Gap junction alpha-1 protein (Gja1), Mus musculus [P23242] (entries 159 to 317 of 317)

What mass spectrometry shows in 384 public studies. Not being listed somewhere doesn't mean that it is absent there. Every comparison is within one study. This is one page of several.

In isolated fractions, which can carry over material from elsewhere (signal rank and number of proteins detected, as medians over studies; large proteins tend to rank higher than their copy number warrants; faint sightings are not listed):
* frontal cortex, synaptosomes; #670 of 2800 (1 study)
* tail tendon, soluble fraction; #640 of 2500 (1 study)
* mesothelial cells, membranes; #1200 of 6000 (1 study)
* small intestinal epithelial cells, membranes; #1400 of 6400 (1 study)
* cerebral cortex, cytosol; #1600 of 8200 (1 study)
* embryonic stem cells, nucleus; #1600 of 6700 (1 study)
* hippocampus, cytosol; #2000 of 7800 (1 study)

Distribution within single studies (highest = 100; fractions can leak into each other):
* brain 100, kidney 7, liver 6
* microglia 100, cultured microglia 54
* brain 100, liver 35, kidney 28
* brain 100, heart 54, stomach 6, spleen 5, down to gonadal adipose tissue 3
* dorsal spinal cord 100, paw skin 20, dorsal root ganglion 5, sciatic nerve 2
* posterior presomitic mesoderm 100, anterior presomitic mesoderm 72, somites 45
* septum 100, tectum 97, striatum 89, cerebellum 69, down to frontal cortex 48
* fractions of 4T1 cells: small extracellular vesicles 100, motile vesicles 29, blebbisomes 22, large extracellular vesicles 15, down to 2800 g pellet 7

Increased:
* 4 weeks vs 1 week of age, in brain of C57BL/6J mice: 6.2× (n=9)
* 3 months vs 1 month old, wild type, in crude synaptic vesicle fraction from brains of mice: 1.8× (n=3)
* 10 months vs 1 month old, wild type, in crude synaptic vesicle fraction from brains of mice: 1.8× (n=3)
* Mtch2 siRNA knockdown vs control siRNA, in mitochondria isolated from immortalized mouse brown adipocytes differentiated in culture: 1.7× (n=4)
* cold (6 °C) for 7 days vs thermoneutrality (30 °C), in crude mitochondrial fraction from brown adipose tissue of adult mice: quantified only in cold 7 d (n=3)
* high-fat diet vs normal chow diet, in interscapular brown adipose tissue of mice: 1.6× (n=4)
* diet-induced obesity (high-fat diet) vs normal chow control, in brown adipose tissue of adult male C57BL/6J mice: 2.1× (n=6)
* lysolecithin lesion at 7 dpi vs no injection, in corpus callosum of mice: 1.6× (n=4)
* lysolecithin lesion at 14 dpi vs no injection, in corpus callosum of mice: 2.6× (n=5)
* 24 h of epiblast-like cell induction vs untreated, in mouse embryonic stem cells (E14TG2a) differentiated towards epiblast-like cells: quantified only in 24 h (n=4)
* 48 h of epiblast-like cell induction vs untreated, in mouse embryonic stem cells (E14TG2a) differentiated towards epiblast-like cells: quantified only in 48 h (n=4)
* 72 h of epiblast-like cell induction vs untreated, in mouse embryonic stem cells (E14TG2a) differentiated towards epiblast-like cells: quantified only in 72 h (n=4)
* serum/LIF steady state vs 2iL ground state, in mouse E14Tg2a embryonic stem cells: quantified only in SL steady state (n=3)
* epiblast-like stem cells (72 h) vs 2iL ground state, in mouse E14Tg2a embryonic stem cells: quantified only in EpiLSC (n=3)
* 2iL to serum/LIF for 1 day vs 2iL, in mouse E14Tg2a embryonic stem cells: quantified only in SL day 1 (n=3)
* 2iL to serum/LIF for 3 days vs 2iL, in mouse E14Tg2a embryonic stem cells: quantified only in SL day 3 (n=3)
* 2iL to serum/LIF for 7 days vs 2iL, in mouse E14Tg2a embryonic stem cells: quantified only in SL day 7 (n=3)
* epiblast-like cells (48 h differentiation) vs naive embryonic stem cells, both wild type, in epiblast-like cells differentiated for 48 h from mouse J1 embryonic stem cells vs naive mouse J1 embryonic stem cells cultured in 2i/LIF: 3.1× (n=3)
* 48 h vs 0 h, in mouse embryonic stem cell-derived gastruloids: 2.3× (n=3)
* 72 h vs 0 h, in mouse embryonic stem cell-derived gastruloids: 3.9× (n=3)
* 96 h vs 0 h, in mouse embryonic stem cell-derived gastruloids: 2× (n=3)
* 120 h vs 0 h, in mouse embryonic stem cell-derived gastruloids: 2.9× (n=3)
* aged (24 months) vs young (2 months), in decellularized extracellular matrix of heart tissue from mice: 1.4× (n=3)
* Slc6a6 (TauT) knockout vs wild type, in Lin-negative leukemia stem cells sorted from spleens of leukemic mice: 4.7× (n=5)
* osmotic stress (sucrose 450 mosm/L, 24 h) vs control medium, both mock transfected, in mouse embryonic fibroblast (MEF) cells: 2.1× (n=5)
* osmotic stress (sucrose 450 mosm/L, 24 h) vs control medium, both Bpgm knockdown, in mouse embryonic fibroblast (MEF) cells: 1.9× (n=5)
* tirapazamine-resistant subline (kept in 5 µM tirapazamine) vs parental line, in mouse MH22a hepatoma cells: 3× (n=3)
* postnatal day 15 vs day 10, in oocytes isolated from mouse ovaries: 4.5× (n=6)
* 4 weeks vs 1 week of age, in spleen of C57BL/6J mice: 1.8× (n=10)
* glutamatergic neuron-specific Fbxo7 knockout vs wild type, in synaptic membrane fraction from striatum of mice: 1.6× (n=3)
* cold (5 °C) vs thermoneutral (30 °C), 3 weeks, in subcutaneous white adipose tissue of male C57BL/6J mice: 2.4× (n=5)
* Stra8-Cre Rnu11 (U11 snRNA) knockout vs control, in testes of postnatal day 14 mice: 1.7× (n=3)

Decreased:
* trametinib plus nintedanib (3 days) vs untreated, in secreted proteins in concentrated culture supernatant of mouse 9091 pancreatic cancer cells: 1.8× (n=3)
* trametinib plus nintedanib (7 days) vs untreated, in secreted proteins in concentrated culture supernatant of mouse 9091 pancreatic cancer cells: 2× (n=3)
* blastocyst vs full-grown oocyte, in blastocysts from C57BL/6J female x PWK/PhJ male mice, cultured in vitro from 8-cell embryos vs full-grown oocytes of C57BL/6J female mice: 5× (n=2)
* germline Ucp1 knockout vs wild type, in brown adipose tissue of adult mice: 1.5× (n=8)
* DSS colitis day 10 vs healthy, in decellularized extracellular matrix of colon from mice: 1.7× (n=5)
* DSS colitis day 38 vs healthy, in decellularized extracellular matrix of colon from mice: 4.1× (n=5)
* DSS colitis day 80 vs healthy, in decellularized extracellular matrix of colon from mice: 1.9× (n=5)
* day 3 vs day 0 of reprogramming, wild-type, in mouse embryonic fibroblasts and early iPSC colonies during reprogramming with Yamanaka factors: 2.4× (n=3)
* day 3 vs day 0 of reprogramming, CYLD-deficient, in mouse embryonic fibroblasts and early iPSC colonies during reprogramming with Yamanaka factors: 2.6× (n=3)
* 200 nM halofuginone (5 h) vs untreated, in eIF2α S/S cells, in mouse embryonic fibroblasts with wild-type eIF2α (S/S): 1.3× (n=2)
* Lonp1 siRNA knockdown (48 h) vs non-targeting siRNA, in immortalized mouse embryonic fibroblasts: quantified only in control (n=3)
* Clpp knockout plus Lonp1 knockdown vs control, in immortalized mouse embryonic fibroblasts: 2.1× (n=3)
* Lonp1 siRNA knockdown vs non-targeting siRNA, both in Clpp knockout cells, in immortalized mouse embryonic fibroblasts: 1.8× (n=3)
* Ssbp1 knockout vs control, in ultrapure mitochondria isolated from hearts of 17-week-old mice: 2.6× (n=5)
* cardiac-specific Cox10 knockout vs wild type, in heart of young mice: 2.5× (n=5)
* Polrmt knockout vs control, in Percoll-purified mitochondria from hearts of mice: 2.5× (n=9)
* Tfam knockout vs control, in Percoll-purified mitochondria from hearts of mice: 5.6× (n=2)
* Mterf4 knockout vs control, in Percoll-purified mitochondria from hearts of mice: 5.1× (n=4)
* Lrpprc knockout vs control, in Percoll-purified mitochondria from hearts of mice: 8.4× (n=3)
* AAV wild-type Rbm20 vs PBS, in wild-type mice, in hearts of mice: 1.5× (n=4)
* Rbm20-R636Q homozygous (DCM) vs wild type, both given PBS, in hearts of mice: 1.4× (n=4)
* Rbm20 P635L knock-in vs wild type, in NP-40 soluble fraction of left ventricles of 14-17 week old mice: 1.5× (n=6)
* Rbm20 R636Q knock-in vs wild type, in NP-40 soluble fraction of left ventricles of 14-17 week old mice: 1.6× (n=6)
* cardiomyocyte Rhot1/2 knockout vs control, at 4 weeks of age, in left ventricular heart tissue of mice with cardiomyocyte-selective Rhot1/2 deletion or controls: 1.4× (n=6)
* Cln3Δex7/8 homozygous vs control, at 3 months of age, in acutely isolated (CD11b MACS) microglia from mice: 2.3× (n=5)
* Cln3Δex7/8 homozygous vs control, at 12 months of age, in acutely isolated (CD11b MACS) microglia from mice: 2.2× (n=4)
* 4F mini-oocytes (day 21) vs in vivo fully grown oocytes, in oocyte-like cells (mini-oocytes) induced in culture from mouse embryonic stem cells vs fully grown oocytes collected from ovaries of mice: quantified only in In vivo oocytes (n=3)
* 8F mini-oocytes (day 21) vs in vivo fully grown oocytes, in oocyte-like cells (mini-oocytes) induced in culture from mouse embryonic stem cells vs fully grown oocytes collected from ovaries of mice: quantified only in In vivo oocytes (n=3)
* ERK inhibitor (24 h) vs DMSO, in primary myoblasts isolated from mouse gastrocnemius muscle and expanded in culture: 2.9× (n=3)
* Pkp2 conditional knockout vs control, in right ventricle of mice: 1.5× (n=5)

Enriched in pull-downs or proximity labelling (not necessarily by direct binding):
* astrocyte TurboID endfoot pull-down vs tdTomato control pull-down, both LPS-injected, in streptavidin pull-downs of biotinylated proteins from isolated cortical blood vessels of adult mice with astrocyte-specific AAV expression: 2.6× (n=3)
* FZD4-BioID pull-down vs GFP-BioID pull-down, in streptavidin pull-downs of V5-FZD4-BioID from mouse bEnd.3 brain endothelial cells vs streptavidin pull-downs of GFP-BioID from mouse bEnd.3 brain endothelial cells: 7.2× (n=2)
* PKA phospho-substrate antibody pull-down vs IgG control, in anti-PKA phospho-substrate (RRXS/T) pull-downs from wild-type mouse brain: quantified only in PKA substrate IP (n=4)
* Aldh1l1-TurboID astrocyte pull-down vs no-TurboID control pull-down, in streptavidin pull-downs from cortex of adult mice: 6× (n=5)
* LysoTag lysosome IP vs mock IP, in anti-HA pull-downs from homozygous VPS35 D620N knock-in mouse embryonic fibroblasts: 5.1× (n=6)
* BACE1-BirA (24 h biotin) vs sham-transfected control (48 h biotin), in streptavidin pull-downs from mouse HT-22 hippocampal cells: quantified only in BACE1-BirA 24 h (n=3)
* pSer2-RNAPII pull-down vs IgG control, in anti-pSer2-RNAPII immunoprecipitates from mouse embryonic fibroblasts vs anti-IgG control immunoprecipitates from mouse embryonic fibroblasts: quantified only in pSer2-RNAPII IP (n=3)
* 3XFLAG-YAP pull-down vs 3XFLAG-Ruby pull-down, in anti-FLAG pull-downs from conditionally immortalized mouse podocytes (hsMPs) expressing 3XFLAG-tagged protein: quantified only in YAP bait (n=5)
* 3XFLAG-TAZ pull-down vs 3XFLAG-Ruby pull-down, in anti-FLAG pull-downs from conditionally immortalized mouse podocytes (hsMPs) expressing 3XFLAG-tagged protein: quantified only in TAZ bait (n=5)

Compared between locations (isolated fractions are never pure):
* MoVes vs small EVs, in extracellular vesicles from mouse 4T1 breast cancer cells: 2.8× lower (n=3)
* MoVes vs large EVs, in extracellular vesicles from mouse 4T1 breast cancer cells: 1.7× higher (n=3)
* brain capillary fraction vs whole brain lysate, in Mus musculus: 3.5× higher (n=4)
* isolated brain endothelial cells vs full brain tissue, in Mus musculus: 3.1× lower (n=4)
* dorsal spinal cord vs dorsal root ganglia, in Mus musculus: 21× higher (n=6)
* BFP-positive vs reporter-negative cells, in FACS-sorted cells from mouse embryonic stem cell-derived gastruloids: 2.9× lower (n=3)
* GFP-positive vs reporter-negative cells, in FACS-sorted cells from mouse embryonic stem cell-derived gastruloids: 1.7× lower (n=3)
* RFP-positive vs reporter-negative cells, in FACS-sorted cells from mouse embryonic stem cell-derived gastruloids: 2.3× lower (n=3)
* kidney vs brain, in Mus musculus: 14× lower (n=2)
* kidney vs brain, in Mus musculus: 3.7× lower (n=2)
* liver vs brain, in Mus musculus: 17× lower (n=2)
* liver vs brain, in Mus musculus: 2.9× lower (n=2)
* right atrium vs right ventricle, in heart tissue of mice: 1.9× lower (n=3)
* somites vs anterior PSM at timepoint 1, in Mus musculus: 1.6× lower (n=4)
* somites vs anterior PSM at timepoint 2, in Mus musculus: 1.6× lower (n=4)

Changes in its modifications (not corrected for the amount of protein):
* S255 phosphorylation (P23242): insulin stimulation vs no insulin, both untreated, in 3T3-L1 adipocytes differentiated in culture from fibroblasts: quantified only in control insulin (n=4)
* S255 phosphorylation (P23242): HBSS starvation (1 h) vs fed DMEM, in ULK1-re-expressing cells, in ULK1/ULK2 double knockout mouse embryonic fibroblasts: 3× lower (n=5)
* S255 phosphorylation (P23242): 72 h of epiblast-like cell induction vs untreated, in mouse embryonic stem cells (E14TG2a) differentiated towards epiblast-like cells: quantified only in 72 h (n=4)
* S255 phosphorylation (P23242): pilocarpine-induced status epilepticus vs mock treatment, both 24 h after, diazepam given to both, in hippocampus of adult male C57BL/6N mice: 2.7× higher (n=4)
* S255 phosphorylation (P23242): Fgfr2 lacking exon 18 overexpression vs GFP, in mouse NMuMG mammary epithelial cells stably expressing the indicated construct: 2.5× higher (n=4)
* S255 phosphorylation (P23242): Fgfr2 lacking exon 18 vs full-length Fgfr2, in mouse NMuMG mammary epithelial cells stably expressing the indicated construct: 1.8× higher (n=4)
* S255 phosphorylation (P23242): Fgfr2 lacking exon 18 fused to Bicc1 vs full-length Fgfr2 fused to Bicc1, in mouse NMuMG mammary epithelial cells stably expressing the indicated construct: 1.7× higher (n=3)
* S257 phosphorylation (P23242): Fgfr2 lacking exon 18 vs full-length Fgfr2, in mouse NMuMG mammary epithelial cells stably expressing the indicated construct: 1.7× higher (n=4)
* S262 phosphorylation (UID103081): 1 Gy X-rays vs unirradiated, 5 min after irradiation, in mouse IB10 embryonic stem cells: 1.6× higher (n=6)
* S273 phosphorylation (P23242): HBSS starvation (1 h) vs fed DMEM, in ULK1-re-expressing cells, in ULK1/ULK2 double knockout mouse embryonic fibroblasts: 1.7× lower (n=5)
* S279 phosphorylation (P23242): HBSS starvation (1 h) vs fed DMEM, in ULK1-re-expressing cells, in ULK1/ULK2 double knockout mouse embryonic fibroblasts: 2.3× lower (n=5)
* S279 phosphorylation (P23242): pilocarpine-induced status epilepticus vs mock treatment, both 24 h after, diazepam given to both, in hippocampus of adult male C57BL/6N mice: 1.6× higher (n=4)
* S296 phosphorylation (P23242): HBSS starvation (1 h) vs fed DMEM, in ULK1-re-expressing cells, in ULK1/ULK2 double knockout mouse embryonic fibroblasts: 2× lower (n=5)
* S296 phosphorylation (P23242): full-length Fgfr2 overexpression vs GFP, in mouse NMuMG mammary epithelial cells stably expressing the indicated construct: 1.8× higher (n=4)
* S296 and/or S297 phosphorylation (P23242): 32 °C vs 37 °C, both in 350 mOsm/l medium, in quiescent primary lung fibroblasts from mice, grown to confluence in culture: 2.1× higher (n=2)
* S297 phosphorylation (P23242): pilocarpine-induced status epilepticus vs mock treatment, both 24 h after, diazepam given to both, in hippocampus of adult male C57BL/6N mice: 1.4× lower (n=4)
* S306 phosphorylation (P23242): pilocarpine-induced status epilepticus vs mock treatment, both 24 h after, diazepam given to both, in hippocampus of adult male C57BL/6N mice: 1.4× lower (n=4)
* S314 phosphorylation (P23242): etoposide (0.5 µM, 4 h) vs untreated, in mouse embryonic stem cells grown in SILAC medium: 1.9× lower (n=2)
* S314 phosphorylation (P23242): pilocarpine-induced status epilepticus vs mock treatment, both 24 h after, diazepam given to both, in hippocampus of adult male C57BL/6N mice: 1.5× lower (n=4)
* S325 phosphorylation (P23242): 72 h of epiblast-like cell induction vs untreated, in mouse embryonic stem cells (E14TG2a) differentiated towards epiblast-like cells: quantified only in 72 h (n=4)
* S325 phosphorylation (UID103086): 1 Gy X-rays vs unirradiated, 5 min after irradiation, in mouse IB10 embryonic stem cells: 1.7× higher (n=6)
* S325 phosphorylation (P23242): pilocarpine-induced status epilepticus vs mock treatment, both 24 h after, diazepam given to both, in hippocampus of adult male C57BL/6N mice: 1.5× lower (n=4)
* S328 phosphorylation (P23242): TrkC D240A;D242A knock-in vs wild type, in cortex of 4-6 week-old mice: 1.4× lower (n=4)
* S328 phosphorylation (P23242): 72 h of epiblast-like cell induction vs untreated, in mouse embryonic stem cells (E14TG2a) differentiated towards epiblast-like cells: quantified only in 72 h (n=4)
* S328 phosphorylation (UID103087): 1 Gy X-rays vs unirradiated, 5 min after irradiation, in mouse IB10 embryonic stem cells: 1.7× higher (n=6)
* S328 phosphorylation (P23242): ErbB2 knock-in with ERRα knockout vs wild type, in hearts of 15-week-old male FVB mice: 1.6× lower (n=5)
* S328 phosphorylation (P23242): pilocarpine-induced status epilepticus vs mock treatment, both 24 h after, diazepam given to both, in hippocampus of adult male C57BL/6N mice: 1.6× lower (n=4)
* S330 phosphorylation (P23242): pilocarpine-induced status epilepticus vs mock treatment, both 24 h after, diazepam given to both, in hippocampus of adult male C57BL/6N mice: 1.5× lower (n=4)
* S364 phosphorylation (P23242): chronic insulin vs untreated, both insulin-stimulated, in mouse 3T3-L1 adipocytes differentiated in culture: 6.4× higher (n=4)
* S364 phosphorylation (P23242): chronic insulin vs untreated, both unstimulated, in mouse 3T3-L1 adipocytes differentiated in culture: 5.6× higher (n=4)
* S364 phosphorylation (P23242): ErbB2 knock-in with ERRα knockout vs wild type, in hearts of 15-week-old male FVB mice: 2.9× lower (n=5)
* S364 and/or S365 phosphorylation (P23242): 24 h of epiblast-like cell induction vs untreated, in mouse embryonic stem cells (E14TG2a) differentiated towards epiblast-like cells: 22× higher (n=4)
* S364 and/or S365 phosphorylation (P23242): 72 h of epiblast-like cell induction vs untreated, in mouse embryonic stem cells (E14TG2a) differentiated towards epiblast-like cells: 79× higher (n=4)
* S365 phosphorylation (P23242): chronic insulin vs untreated, both insulin-stimulated, in mouse 3T3-L1 adipocytes differentiated in culture: 2.8× higher (n=4)
* S365 phosphorylation (P23242): chronic insulin vs untreated, both unstimulated, in mouse 3T3-L1 adipocytes differentiated in culture: 3.4× higher (n=4)
* S365 phosphorylation (P23242): P301S (PS19) tauopathy model vs wild type, in brain (anterior left hemisphere) of mice: 2.3× higher (n=4)
* S365 phosphorylation (P23242): ErbB2 knock-in with ERRα knockout vs wild type, in hearts of 15-week-old male FVB mice: 1.9× lower (n=5)
* S368 phosphorylation (P23242): chronic insulin vs untreated, both insulin-stimulated, in mouse 3T3-L1 adipocytes differentiated in culture: 2.8× higher (n=4)
* S368 phosphorylation (P23242): chronic insulin vs untreated, both unstimulated, in mouse 3T3-L1 adipocytes differentiated in culture: 3.2× higher (n=4)
* S368 phosphorylation (P23242): P301S (PS19) tauopathy model vs wild type, in brain (anterior left hemisphere) of mice: 2.1× higher (n=4)
* S368 phosphorylation (P23242): 24 h of epiblast-like cell induction vs untreated, in mouse embryonic stem cells (E14TG2a) differentiated towards epiblast-like cells: 11× higher (n=4)
* S368 phosphorylation (P23242): 72 h of epiblast-like cell induction vs untreated, in mouse embryonic stem cells (E14TG2a) differentiated towards epiblast-like cells: 52× higher (n=4)
* S369 phosphorylation (P23242): chronic insulin vs untreated, both insulin-stimulated, in mouse 3T3-L1 adipocytes differentiated in culture: 3× higher (n=4)
* S369 phosphorylation (P23242): 24 h of epiblast-like cell induction vs untreated, in mouse embryonic stem cells (E14TG2a) differentiated towards epiblast-like cells: 11× higher (n=4)
* S369 phosphorylation (P23242): 72 h of epiblast-like cell induction vs untreated, in mouse embryonic stem cells (E14TG2a) differentiated towards epiblast-like cells: 44× higher (n=4)
* S372 phosphorylation (UID32363): 0.1 Gy X-rays vs unirradiated, 0.5 h after irradiation, in mouse IB10 embryonic stem cells: 1.7× higher (n=6)
* S372 and/or S373 phosphorylation (P23242): 24 h of epiblast-like cell induction vs untreated, in mouse embryonic stem cells (E14TG2a) differentiated towards epiblast-like cells: 17× higher (n=4)
* S372 and/or S373 phosphorylation (P23242): 72 h of epiblast-like cell induction vs untreated, in mouse embryonic stem cells (E14TG2a) differentiated towards epiblast-like cells: 65× higher (n=4)
* S373 phosphorylation (UID32364): 0.1 Gy X-rays vs unirradiated, 0.5 h after irradiation, in mouse IB10 embryonic stem cells: 1.7× higher (n=6)
* S373 phosphorylation (P23242): pilocarpine-induced status epilepticus vs mock treatment, both 24 h after, diazepam given to both, in hippocampus of adult male C57BL/6N mice: 1.5× lower (n=4)
* S373 phosphorylation (P23242): 32 °C vs 37 °C, both in 350 mOsm/l medium, in quiescent primary lung fibroblasts from mice, grown to confluence in culture: 1.5× higher (n=2)
* T251 phosphorylation (P23242): pilocarpine-induced status epilepticus vs mock treatment, both 4 h after, diazepam given to both, in hippocampus of adult male C57BL/6N mice: 1.4× higher (n=4)
* T251 phosphorylation (P23242): pilocarpine-induced status epilepticus vs mock treatment, both 24 h after, diazepam given to both, in hippocampus of adult male C57BL/6N mice: 2.6× higher (n=4)
* T290 phosphorylation (P23242): pilocarpine-induced status epilepticus vs mock treatment, both 4 h after, diazepam given to both, in hippocampus of adult male C57BL/6N mice: 1.3× lower (n=4)
* T326 phosphorylation (UID134883): 1 Gy X-rays vs unirradiated, 5 min after irradiation, in mouse IB10 embryonic stem cells: 2× higher (n=6)
* T326 phosphorylation (UID134883): 0.1 Gy X-rays vs unirradiated, 0.5 h after irradiation, in mouse IB10 embryonic stem cells: 1.7× higher (n=6)
* Y137 phosphorylation (P23242): pilocarpine-induced status epilepticus vs mock treatment, both 24 h after, diazepam given to both, in hippocampus of adult male C57BL/6N mice: 1.4× higher (n=4)
* Y247 phosphorylation (P23242): full-length Fgfr2 overexpression vs GFP, in mouse NMuMG mammary epithelial cells stably expressing the indicated construct: quantified only in Fgfr2-FL (n=4)